VIT_12s0035g01910 SHSP domain-containing protein in Vitis vinifera

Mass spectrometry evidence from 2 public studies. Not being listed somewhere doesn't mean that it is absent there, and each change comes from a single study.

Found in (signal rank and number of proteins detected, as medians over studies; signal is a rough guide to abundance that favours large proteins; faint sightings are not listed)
• berry skin (Vitis vinifera with Vitis berlandieri with Vitis riparia)  #310 of 1000 (1 study)
• berry skin  #490 of 940 (1 study)
• leaf petiole (Vitis vinifera with Grapevine red blotch virus)  #2700 of 4000 (1 study)